**Cricetulus griseus Ribosome biogenesis protein BOP1 (Bop1)**

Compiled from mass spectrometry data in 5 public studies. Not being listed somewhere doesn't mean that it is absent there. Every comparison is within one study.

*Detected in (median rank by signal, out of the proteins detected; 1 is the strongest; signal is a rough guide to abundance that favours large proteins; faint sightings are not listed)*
  CHO-K1GS cells  rank 360 of 4700 (1 study)
  CHO-K1 cells  rank 1000 of 4400 (3 studies, 780 to 1400)
  V79 cells  rank 920 of 2200 (1 study)

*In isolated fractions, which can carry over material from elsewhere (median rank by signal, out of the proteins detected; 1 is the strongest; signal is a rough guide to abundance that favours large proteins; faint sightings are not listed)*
  CHO cells, subcellular fractions pooled  rank 1300 of 4600 (1 study)